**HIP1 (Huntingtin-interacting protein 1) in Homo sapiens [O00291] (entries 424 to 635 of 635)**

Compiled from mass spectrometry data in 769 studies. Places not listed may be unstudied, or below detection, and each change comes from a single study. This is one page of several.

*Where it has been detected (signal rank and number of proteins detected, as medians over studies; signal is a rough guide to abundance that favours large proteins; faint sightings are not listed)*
- KURAMOCHI cells [rank 3300 of 5100 (1 study)]
- temporal cortex [rank 3400 of 5300 (1 study)]
- A673 cells [rank 3600 of 5900 (2 studies, 3300 to 3800)]
- skull [rank 3300 of 5100 (1 study)]
- NCI-H660 cells [rank 4500 of 9500 (1 study)]
- myocardium [rank 3600 of 6000 (1 study)]
- Caco-2 cells [rank 3900 of 7100 (2 studies, 2900 to 5000)]
- MCF10A cells [rank 4000 of 7200 (5 studies, 2500 to 5000)]
- GP2d cells [rank 3700 of 6200 (1 study)]
- T24 cells [rank 4200 of 7700 (2 studies, 4000 to 4400)]
- colon organoids [rank 4100 of 7500 (1 study)]
- QBI-293 cells [rank 4000 of 7000 (1 study)]
- urothelial cells (Homo sapiens with BK polyomavirus) [rank 4200 of 7500 (1 study)]
- urothelial cells [rank 4200 of 7500 (1 study)]
- colorectal cancer organoids [rank 3800 of 6400 (1 study)]
- HT-1080 cells [rank 4500 of 8500 (2 studies, 4300 to 4600)]
- Calu-3 cells (Homo sapiens with Severe acute respiratory syndrome coronavirus 2) [rank 4200 of 7400 (3 studies, 3000 to 4700)]
- LP-1 cells [rank 4400 of 8100 (1 study)]
- CaOV3 cells [rank 3500 of 5000 (1 study)]
- BE(2)-C cells [rank 3600 of 5400 (2 studies, 2400 to 4800)]
- vertebra [rank 3700 of 5700 (1 study)]
- PC-3 cells [rank 4400 of 7500 (5 studies, 3500 to 4600)]
- KM12C cells [rank 4200 of 6800 (1 study)]
- MV4-11 cells [rank 4300 of 7000 (4 studies, 3600 to 4800)]
- Ewing sarcoma cells [rank 4400 of 7300 (1 study)]
- LNCaP cells [rank 4200 of 6600 (3 studies, 3800 to 4200)]
- HEK293 Flp-In cells [rank 4700 of 8400 (1 study)]
- Calu-3 cells [rank 4500 of 7400 (2 studies, 4300 to 4700)]
- HMy2.C1R cells [rank 4600 of 7700 (1 study)]
- KM12SM cells [rank 4300 of 6700 (1 study)]
- HT-29 cells [rank 4900 of 8600 (2 studies, 4500 to 5300)]
- LS174T cells [rank 4100 of 6000 (1 study)]
- microglia [rank 4500 of 7200 (1 study)]
- H441 cells [rank 4700 of 7700 (2 studies, 4300 to 5100)]
- Flp-In 293 cells [rank 4700 of 7700 (1 study)]
- OPM-2 cells [rank 5000 of 8100 (1 study)]
- lymphoma cell lines [rank 5400 of 9100 (1 study)]
- Caco-2 cells (Homo sapiens with Severe acute respiratory syndrome coronavirus 2) [rank 4900 of 7400 (1 study)]
- Jurkat cells [rank 5000 of 7500 (1 study)]
- LM2 cells [rank 4900 of 7100 (1 study)]
- HepG2 cells [rank 5200 of 8200 (7 studies, 3400 to 6100)]
- NCI-H1568 cells [rank 4900 of 7200 (1 study)]
- SW1463 cells [rank 5600 of 8600 (1 study)]

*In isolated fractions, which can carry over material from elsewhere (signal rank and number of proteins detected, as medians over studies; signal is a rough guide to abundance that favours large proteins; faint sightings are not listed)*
- MRC-5 cells, membranes [rank 190 of 870 (1 study)]
- fibroblasts, organelles (Homo sapiens with Murine respirovirus) [rank 920 of 6700 (1 study)]
- fibroblasts, organelles [rank 920 of 6700 (1 study)]
- spinal cord, synaptoneurosomes [rank 840 of 5500 (1 study)]
- glioblastoma cells, mitochondria-associated membranes [rank 980 of 7500 (1 study)]
- rhabdomyosarcoma cells, membranes [rank 760 of 4500 (1 study)]
- foreskin fibroblasts, nucleus [rank 780 of 4500 (1 study)]
- A549 cells, early endosomes (Homo sapiens with Influenza A virus) [rank 1000 of 7400 (1 study)]
- MOLM-13 cells, mitochondria [rank 580 of 2100 (1 study)]
- PC-3 cells, membranes [rank 870 of 4600 (1 study)]
- HEK293 cells, polysome fractions 9-10 [rank 750 of 2900 (1 study)]
- ASC52telo cells, extracellular vesicles [rank 860 of 3700 (1 study)]
- cerebral cortex, microvessels [rank 1100 of 6100 (1 study)]
- HEK293 cells, polysome fractions 11-20 [rank 680 of 2300 (1 study)]
- fibroblasts, nucleus [rank 1300 of 6600 (1 study)]
- SH-SY5Y cells, mitochondria [rank 870 of 3000 (1 study)]
- fibroblasts, nucleus (Homo sapiens with Murine respirovirus) [rank 1300 of 6600 (1 study)]
- brain white matter, myelin [rank 1100 of 4600 (1 study)]
- HEK293 cells, mitochondria [rank 1400 of 5200 (2 studies, 920 to 1900)]
- cerebral cortex, synaptoneurosomes [rank 1600 of 5400 (1 study)]
- K562 cells, NP-40-soluble fraction [rank 1600 of 5400 (1 study)]

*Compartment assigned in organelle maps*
- mitochondrion (UniProt gives cytoplasm and nucleus) [NCI-H1568 cells, NCI-H1975 cells, NCI-H2009 cells, NCI-H727 cells, SGBS adipocytes, A549 cells]
- plasma membrane (UniProt gives cytoplasm and nucleus) [MRC-5 cells, fibroblasts, HEK293 cells]

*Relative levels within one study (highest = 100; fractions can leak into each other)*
- central nervous system cancer cell lines 100, esophagus cancer cell lines 84, bone cancer cell lines 84, biliary tract cancer cell lines 82, down to haematopoietic and lymphoid cancer cell lines 33
- HCC1187 cells 100, MCF7 cells 69, HCC1954 cells 46, HCC70 cells 43, down to LCC2 cells 36
- T47D cells 100, MDA-MB-157 cells 98, CAL-51 cells 79, MCF7 cells 72, down to BT-20 cells 40
- Kupffer cells 100, liver sinusoidal endothelial cells 79, hepatocytes 15, hepatic stellate cells 5
- induced pluripotent stem cells 100, RKO cells 79, HT-29 cells 16
- foreskin fibroblasts 100, embryonic stem cells 62, embryoid bodies 47
- Mono-Mac-6 cells 100, MM6 cells 97, OCI-AML3 cells 75, MOLM-13 cells 63, down to OCI-AML5 cells 1
- SH-4 cells 100, RPMI-7951 cells 75, A375 cells 70, G-361 cells 56, down to SK-MEL-3 cells 28
- ALL-PO cells 100, LC4-1 cells 75, P30-OHKUBO cells 71, KOPN-8 cells 61, down to CCRF-CEM cells 13
- COR-L24 cells 100, KYSE-270 cells 35, SU.86.86 cells 33, TT cells 23
- induced pluripotent stem cells 100, iPSC-derived endothelial cells 52, HUVEC 20
- stromal vascular fraction 100, white adipose tissue 64, adipocytes 45
- HLF cells 100, SNU-387 cells 57, HLE cells 55, Hep3B cells 45, down to HuH-1 cells 8
- NCI-H1975 cells 100, MCF7 cells 86, NCI-H2030 cells 61, A431 cells 61, down to Jurkat cells 13
- PANC-1 cells 100, MIA PaCa-2 cells 77, SW1990 cells 34, Panc 10.05 cells 31, down to HPAC cells 9
- A549 cells 100, GAMG cells 43, MCF7 cells 39, U2OS cells 22, down to Jurkat cells 2
- GIN31 cells 100, GIN8 cells 14
- NOMO-1 cells 100, K562 cells 13, MOLM-16 cells 9

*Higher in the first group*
- human 22Rv1 prostate cancer cells vs human RWPE-1 benign prostate epithelial cells | 22Rv1 prostate cancer cells vs benign RWPE-1 cells, both in MEM | 1.9× (n=3)
- migrasomes purified from human 786-O renal carcinoma cells | ITM2B knockdown vs control | 1.5× (n=3)
- human A549 lung carcinoma cells | PRDX6 knockdown vs control siRNA | 2.3× (n=3)
- human acute myeloid leukaemia cells | TGS1 knockdown vs control shRNA | 1.6× (n=3)
- human ASC/TERT1 adipose-derived mesenchymal stem cells carrying an empty vector | osteogenic induction for 14 days vs growth medium (day 0), mock control cells | 2.5× (n=3)
- human ASC/TERT1 adipose-derived mesenchymal stem cells carrying a control shRNA vector | osteogenic induction for 14 days vs growth medium (day 0), control shRNA cells | 2.4× (n=3)
- primary B cells isolated from human peripheral blood and cultured | EBV infection (14 days) vs uninfected | 1.5× (n=3)
- chromatin fraction of human BLaER1 cells | 24 h after induction vs uninduced, both DMSO vehicle | 2.3× (n=3)
- chromatin fraction of human BLaER1 cells | ML-792 (SUMOi) vs DMSO, 24 h after induction | 3.2× (n=3)
- human bone marrow-derived mesenchymal stromal cells expanded in culture | adipogenic differentiation (14 days) vs undifferentiated | 3.9× (n=5)
- human BT474 breast cancer cells | 20 µM E2 vs untreated | 1.5× (n=4)
- human cultured cells | cysteine vs untreated | 2.4× (n=3)
- human HEK293T cells | chronic heat stress 39 °C for 4 days vs 37 °C, Hsp90β knockout | 1.5× (n=3)
- human HepG2 cells | simvastatin (25 µM, 48 h) vs vehicle control | quantified only in simvastatin (n=3, technical repeats)
- H9 human embryonic stem cells differentiating into induced neurons by NGN2 induction | day 1 vs day 0 of neuronal differentiation | 1.5× (n=2)
- H9 human embryonic stem cells differentiating into induced neurons by NGN2 induction | day 2 vs day 0 of neuronal differentiation | 1.5× (n=2)
- H9 human embryonic stem cells differentiating into induced neurons by NGN2 induction | day 4 vs day 0 of neuronal differentiation | 1.5× (n=2)
- H9 human embryonic stem cells differentiating into induced neurons by NGN2 induction | day 6 vs day 0 of neuronal differentiation | 1.8× (n=2); this study has 3 more such comparisons
- human iPSC-derived NGN2-induced glial-free excitatory neurons (igNeurons) differentiated from iPSCs | 9 days of differentiation vs undifferentiated iPSCs | 2.1× (n=3)
- human iPSC-derived NGN2-induced glial-free excitatory neurons (igNeurons) differentiated from iPSCs | day 40 neurons vs undifferentiated iPSCs | 3.3× (n=3)
- human iPSC-derived cardiomyocytes | day 60 vs day 5 of maturation, cTnC D65A mutant | 2.7× (n=3)
- human NGN3-inducible iPSC-derived neurons (NGN3m line) differentiated in culture | day 1 vs day 0 of doxycycline-induced NGN3 differentiation | 1.6× (n=3)
- human NGN3-inducible iPSC-derived neurons (NGN3m line) differentiated in culture | day 3 vs day 0 of doxycycline-induced NGN3 differentiation | 1.6× (n=3)
- human NGN3-inducible iPSC-derived neurons (NGN3m line) differentiated in culture | day 5 vs day 0 of doxycycline-induced NGN3 differentiation | 2× (n=3)
- human JeKo-1 mantle cell lymphoma cells with CRISPR activation | RNF19B activation vs non-targeting control, both after CTL019 CAR-T cells | 1.8× (n=3)
- human K029A melanoma cells | chronic BRAF-inhibitor resistant vs parental, both DMSO-treated | 1.4× (n=3)
- iPSC-derived kidney organoids at day 20 of differentiation | hypoxia (1% O2, 48 h) vs normoxia at day 20 | 1.6× (n=4)
- immortalized human KM155C25 skeletal muscle satellite cells | differentiation day 2 (48 h) vs proliferating myoblasts (day -1) | 1.4× (n=3)
- immortalized human KM155C25 skeletal muscle satellite cells | differentiation day 3 (72 h) vs proliferating myoblasts (day -1) | 1.9× (n=3)
- immortalized human KM155C25 skeletal muscle satellite cells | differentiation day 4 (96 h) vs proliferating myoblasts (day -1) | 1.8× (n=3)
- liver tissue from patients with hepatocellular carcinoma | hepatocellular carcinoma tumor vs adjacent non-tumor tissue | 1.6× (n=124)
- RIPA-soluble protein fraction of human liver tissue | severe alcohol-related hepatitis vs healthy liver | 1.7× (n=11)
- human LUHMES cells differentiated towards neurons in culture | day 15 of differentiation vs day 0, wild type | 1.7× (n=3)
- human MCF10A cells | TGF-β1 (10 days) vs untreated | 1.4× (n=2)
- human MO3.13 oligodendroglial cell line | PMA (96 h) vs untreated | 1.8× (n=3)
- human MO3.13 oligodendroglial cell line | PMA vs untreated | 1.6× (n=3)
- 3D neural stem cell spheroids derived from human SBAD2 iPSCs by neural induction vs human SBAD2 induced pluripotent stem cells | day 21 neural stem cells vs day 0 iPSCs | 2.1× (n=5)
- human OCI-Ly8 diffuse large B cell lymphoma cells | DOT1L inhibitor vs DMSO | 5.4× (n=4)
- human OCI-Ly8 diffuse large B cell lymphoma cells | EZH2 inhibitor vs DMSO | 4.6× (n=4)
- human OCI-Ly8 diffuse large B cell lymphoma cells | DOT1L inhibitor plus EZH2 inhibitor vs DMSO | 3.4× (n=4)
- human PANC-1 pancreatic cancer cells | RMC-7977 (168 h) vs DMSO | 1.7× (n=3)
- human PaTu-8902 pancreatic cancer cells | 500 nM brequinar (7 days) vs DMSO | 1.6× (n=3)
- human PaTu-8902 pancreatic cancer cells | 5 uM brequinar (7 days) vs DMSO | 1.4× (n=3)
- human RD embryonal rhabdomyosarcoma cells | STAU1 knockdown vs control | 5.2× (n=3)
- human ReNcell neural stem cells differentiated into neurons | day 3 vs day 0 of neuronal induction, 2D culture | 1.5× (n=2)
- human ReNcell neural stem cells differentiated into neurons | day 18 vs day 0 of neuronal induction, 2D culture | 1.3× (n=2)
- human pluripotent stem cells differentiating into cerebral organoids | 8 days vs 0 min of differentiation | 1.4× (n=4)
- human WI-38 fibroblast cells | aging vs control | 1.8×

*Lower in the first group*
- human A549 lung carcinoma cells | 4 Gy ionizing radiation vs unirradiated, both PRDX6 knockdown | 1.6× (n=3)
- primary B cells isolated from human peripheral blood and cultured | EBV infection (2 days) vs uninfected | 1.6× (n=3)
- primary normal human bronchial epithelial cells (NHBE) grown in culture | SARS-CoV-2 infection vs mock, both vehicle-treated | 1.5× (n=6)
- human clear cell renal cell carcinoma (ccRCC) cell line cells | STBD1 siRNA knockdown vs control siRNA | 1.5× (n=3)
- normal human dermal fibroblasts cultured in vitro | conversion into adipocyte-like cells vs non-converted fibroblasts | 2.6× (n=6)
- embryoid bodies differentiated from human HS980 embryonic stem cells vs human HS980 embryonic stem cells | embryoid body differentiation vs undifferentiated stem cells | 1.3× (n=3)
- human HAP1 cells | IFNα2a vs untreated, in USP18 knockout | quantified only in KO (n=3)
- human HEK293T cells | cysteine-free medium vs complete medium (24 h) | 1.6× (n=4)
- human HEK293T cells | MLN4924 vs DMSO in cysteine-free medium | 2.3× (n=4)
- human HL-60 clone 15 cells | sodium butyrate plus IL-5 (5 days) vs undifferentiated | 4.3× (n=4)
- induced hepatocytes differentiated from human iPSCs in culture vs human induced pluripotent stem cells | induced hepatocytes vs iPSCs, both control | quantified only in iPSC control (n=5)
- human iPSC-derived cells carrying doxycycline-inducible NGN2, cultured feeder-free | day 7 of neuronal induction vs undifferentiated iPSCs | 1.7× (n=3)
- human induced pluripotent stem cells 201B7 vs human dermal fibroblasts HDF1388 in culture | iPSC 201B7 vs parental dermal fibroblasts | 1.6× (n=3)
- human iPSC-derived endothelial cells vs human induced pluripotent stem cells | iPSC-derived endothelial cells (day 21) vs undifferentiated iPSCs | 1.9× (n=3)
- human induced pluripotent stem cells differentiated into keratinocytes in culture | day 17 of differentiation vs day 0 | 2× (n=5)
- human Ff-I01 iPSCs differentiated into hepatocyte-like cells in 2D culture | day 4 of differentiation vs day 0 iPSCs | 1.7× (n=2)
- human Ff-I01 iPSCs differentiated into hepatocyte-like cells in 2D culture | day 7 of differentiation vs day 0 iPSCs | 2× (n=3)
- human Ff-I01 iPSCs differentiated into hepatocyte-like cells in 2D culture | day 9 of differentiation vs day 0 iPSCs | 2.5× (n=3)
- human Ff-I01 iPSCs differentiated into hepatocyte-like cells in 2D culture | day 11 of differentiation vs day 0 iPSCs | 2.9× (n=3); this study has 3 more such comparisons
- human jejunal enteroids derived from adult stem cells | basal-out suspension culture vs Matrigel culture, both in differentiation medium for 6 days | 2.4× (n=4)
- human JeKo-1 mantle cell lymphoma cells with CRISPR activation | CTL019 CAR-T cells (3 days) vs no CAR-T cells, non-targeting control | 2.1× (n=3)
- lysosomes isolated by Lyso-IP from human K562 CRISPRi cells (total lysosomal extract) | ATP6V1E1 knockdown vs non-targeting control | 2.9× (n=3)
- human K562 chronic myeloid leukemia cells and their imatinib-resistant derivative ImR | imatinib-resistant ImR vs parental K562, both drug-free | 2× (n=4)
- lung tissue of non-small cell lung cancer patients | lung tumor vs normal tumor-adjacent tissue | 1.7× (n=25)
- membrane proteins from human lung adenocarcinoma cell lines | CL1-5 cell line vs CL1-0 cell line | 9.4× (n=3)
- human MCF7 breast cancer cells | tamoxifen-resistant (TAMR) cells with 4-hydroxytamoxifen vs parental cells in normal medium | 2.2× (n=3)
- extracellular vesicles secreted by human MOLM-14 acute myeloid leukemia cells | 100 nM crenolanib vs DMSO control | 1.4× (n=3)
- monocyte-derived myeloid cells from healthy human blood donors | CAF-induced MDSC vs immature dendritic cells | 1.8× (n=3)
- primary human myotubes differentiated in culture from skeletal muscle myoblasts in serum-free medium | IGF1 supplementation vs none, day 7 of differentiation | 1.8× (n=4)
- primary human myotubes differentiated in culture from skeletal muscle myoblasts in serum-free medium | day 10 vs day 1 of differentiation, with IGF1 | 2× (n=4)
- human NB1 neuroblastoma cells | ALKAL2 with lorlatinib vs ALKAL2 alone, 24 h | 1.4× (n=2)
- human OE33 oesophageal adenocarcinoma cells | radioresistant OE33R vs parental radiosensitive OE33P | 2.2× (n=4)
- pancreatic cells differentiated in vitro from human embryonic stem cell line HUES8 | day 59 duct-like organoids vs day 13 pancreatic progenitors | 2.6× (n=3)
- in vitro differentiated human SGBS adipocytes | 10 µM TBBPS vs DMSO (4 days) | 1.7× (n=4)
- in vitro differentiated human SGBS adipocytes | rosiglitazone vs DMSO (8 days) | 1.9× (n=3)
- in vitro differentiated human SGBS adipocytes | 10 µM TBBPS vs DMSO (8 days) | 2× (n=4)
- in vitro differentiated human SGBS adipocytes | 10 µM TCBPS vs DMSO (8 days) | 1.7× (n=4)
- human UM-Chor1 chordoma cells expressing Cas9 | TBXT-inhibiting DARPin D4 vs control DARPin E3_5, both with non-targeting sgRNA | 1.6× (n=3)
- tissue-engineered human veins | reconditioning with whole blood vs decellularized | 1.3× (n=15)
- human WaGa Merkel cell carcinoma cells | TA shRNA knockdown vs wild type (10 days) | 1.8× (n=3)

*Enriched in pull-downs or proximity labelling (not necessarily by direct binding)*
- anti-HA pull-downs from human A549 cells expressing HA-tagged viral proteins | HA-SARS-CoV ORF9b pull-down vs control pull-down | 12× (n=4)
- streptavidin pull-downs of biotinylated ubiquitin probes from human cell lysate | Ub-ADPr probe pull-down vs Ub75 control probe, without H2O2 | quantified only in Ub-ADPr no H2O2 (n=3)
- biotinylated DNA pull-downs from nuclear extracts of human glioblastoma stem cells | IQGAP3 promoter region 1 DNA pull-down vs control pull-down | 5.8× (n=2)
- BirA*-FLAG bait BioID streptavidin pull-downs from human Flp-In T-REx 293 cells | Kir2.1 Δ314-315 mutant BioID vs transmembrane control BioID | quantified only in Kir2.1 mutant (n=3)
- Strep-tag pull-downs from human HEK293 cells | One-STrEP-LGP2 pull-down vs One-STrEP-Cherry pull-down | quantified only in LGP2 bait (n=3)
- anti-HA pull-downs from human HEK293 cells | P44L HA-N-MYC pull-down vs control pull-down | quantified only in P44L N-MYC (n=2)
- immunoprecipitates from human induced pluripotent stem cells | anti-G9a pull-down vs control IgG pull-down | quantified only in G9a IP (n=3, technical repeats)
- immunoprecipitates from oocyte-like cells differentiated from human H9 embryonic stem cells with BMP4 and BOLL overexpression | anti-BOLL pull-down vs IgG control pull-down | 4.7× (n=2)
- affinity enrichments from human SH-SY5Y cell extracts | NEDD8 bait vs empty beads | 6.7× (n=3)
- affinity enrichments from human SH-SY5Y cell extracts | pS65-NEDD8 bait vs empty beads | 4.3× (n=3)
- affinity enrichments from human SH-SY5Y cell extracts | ubiquitin bait vs empty beads | 12× (n=3)
- affinity enrichments from human SH-SY5Y cell extracts | pS65-ubiquitin bait vs empty beads | 4.7× (n=3)
- affinity enrichments from human SH-SY5Y cell extracts | non-hydrolyzable pS65-ubiquitin bait vs empty beads | 5.9× (n=3)
- streptavidin pull-downs from human U87MG glioma cells | surface-biotinylated capture vs control capture, normoxia | 5.6× (n=3)
- streptavidin pull-downs from human U87MG glioma cells | surface-biotinylated capture vs control capture, hypoxia | 4.7× (n=3)
- streptavidin pull-downs from human U87MG glioma cells | endocytosed biotinylated capture vs control capture, normoxia | 3.8× (n=3)
- streptavidin pull-downs from human U87MG glioma cells | endocytosed biotinylated capture vs control capture, hypoxia | 3.3× (n=3)

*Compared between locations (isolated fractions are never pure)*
- Homo sapiens A549 cells | late vs early endosomes, infected without amphotericin B | 3.3× lower (n=3)
- Homo sapiens | primary adipocytes vs stromal vascular fraction | 2.2× lower (n=7)
- Homo sapiens | fibroblasts vs embryonic stem cells | 1.7× higher (n=3)
- Homo sapiens | foreskin fibroblasts vs HS980 embryonic stem cells | 1.6× higher (n=3)
- Homo sapiens foreskin fibroblasts | nuclear vs cytoplasmic fraction, mock-infected | 5.4× higher (n=3)
- Homo sapiens | immortalized HCMEC/D3 cells vs primary HBMVEC | 1.7× higher (n=3)
- Homo sapiens | HCT116 vs HCT15 cells, both with BSA vehicle | 1.8× lower (n=6)
- Homo sapiens HEK293F cells | nuclear fraction vs cytoplasmic fraction | 2× higher (n=4)
- Homo sapiens | HepG2 cells vs PH5CH hepatocytes | 2.4× lower (n=3)
- Homo sapiens | HT-29 cells vs iPSCs | 6.1× lower (n=3)
- Homo sapiens | HUVECs vs iPSCs | 4.2× lower (n=3)
- Homo sapiens | hiPS cells vs HEK293 cells, both carrying inducible KRAB-dCas9 | 4× higher (n=3)
- Homo sapiens iPSC-derived cortical neurons | neurites vs somata, wild-type ZNF804A | 1.9× higher (n=5)
- Homo sapiens | KURAMOCHI vs OVSAHO cells | 1.7× lower (n=6)
- sorted cells of the IDH1-mutant astrocytoma-derived line LGG275 after growth factor withdrawal | CD44-negative GLAST-negative oligodendrocyte-like cells vs CD44-positive GLAST-positive astrocyte-like cells | 3.2× higher (n=3)
- Homo sapiens | liver sinusoidal endothelial cells vs hepatocytes | 5.2× higher (n=3)
- Homo sapiens | low-density vs normal-density neutrophils, both from G-CSF-treated donors | 10× lower (n=6)
- Homo sapiens | hSYN1::dTomato+ neurons vs SOX2::EGFP+ progenitors at day 120 | 1.5× lower (n=3)
- Homo sapiens | stroma vs tumor epithelium | 2.1× higher (n=15)
- laser-microdissected formalin-fixed post-mortem human brain tissue | white matter vs cortex in control brain | 22× higher (n=3)

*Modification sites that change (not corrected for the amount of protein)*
- S1025 phosphorylation (O00291): human PANC-1 pancreatic carcinoma cells | vvDD-IL2 vaccinia virus infection vs mock | 1.5× higher (n=4)
- S320 phosphorylation (O00291): human OVCAR5 ovarian cancer cells | cisplatin for 24 h vs untreated, V5-CT45 cells | 2.9× lower (n=4)